Title: PHB2 – Prohibitin in Zea mays [Q9M588]

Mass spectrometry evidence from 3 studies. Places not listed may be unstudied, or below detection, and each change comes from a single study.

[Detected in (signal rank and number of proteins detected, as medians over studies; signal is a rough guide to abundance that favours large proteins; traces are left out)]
root [rank 740 of 2200 (1 study)]
callus [rank 670 of 1400 (1 study)]
embryo [rank 760 of 1700 (1 study)]
leaf [rank 910 of 1500 (1 study)]

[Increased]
callus induced in culture from mature zygotic embryos of maize Tuxpeño VS-535 vs mature zygotic embryos of maize Tuxpeño VS-535; callus induced from mature embryo (one month) vs mature embryo: 3× (n=3)

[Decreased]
mature zygotic embryos of maize Tuxpeño VS-535 vs immature zygotic embryos of maize Tuxpeño VS-535; mature embryo vs immature embryo: 3.4× (n=3)